**col-73, COLlagen in Caenorhabditis elegans**

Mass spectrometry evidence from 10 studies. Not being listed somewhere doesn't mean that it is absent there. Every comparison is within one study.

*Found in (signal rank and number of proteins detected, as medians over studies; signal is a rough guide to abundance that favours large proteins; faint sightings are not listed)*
- L4 larva — no. 420 of 1700 (1 study)
- larva — no. 1300 of 3300 (1 study)
- whole organism — no. 2000 of 4500 (1 study)
- young adult — no. 2100 of 4900 (1 study)
- whole body — no. 2300 of 5100 (3 studies, 1500 to 2300)
- whole animal — no. 2500 of 4700 (2 studies, 2200 to 2800)

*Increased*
- L3 larvae (exiting dauer) vs dauer larvae [whole daf-2(e1370) mutant Caenorhabditis elegans larvae]: quantified only in L3 larva (n=3)

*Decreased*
- tif-1A RNAi vs control RNAi at adult day 12 [whole adult Caenorhabditis elegans worms fed E. coli HT115]: 1.7x (n=5)
- ncl-1 RNAi vs control RNAi at adult day 12 [whole adult Caenorhabditis elegans worms fed E. coli HT115]: 2.1x (n=5)